**Plasmodium falciparum PF3D7_0202400, Translation-enhancing factor [O96127]**

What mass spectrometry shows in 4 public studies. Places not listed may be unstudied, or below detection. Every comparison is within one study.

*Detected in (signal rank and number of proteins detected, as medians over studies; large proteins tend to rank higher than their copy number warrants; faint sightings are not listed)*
  gametocytes [no. 320 of 4300 (1 study)]
  asexual blood stage (Plasmodium falciparum with Homo sapiens) [no. 770 of 5900 (1 study)]
  cultured cells (Plasmodium falciparum with Homo sapiens) [no. 560 of 2500 (1 study)]
  cultured cells [no. 990 of 3800 (2 studies, 460 to 1500)]

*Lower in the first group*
  DPL deletion vs wild type, day 6 — Plasmodium falciparum IGP2 gametocytes in cultured human red blood cells — 1.6-fold (n=4)
  DPL deletion vs wild type, day 12 — Plasmodium falciparum IGP2 gametocytes in cultured human red blood cells — 1.5-fold (n=4)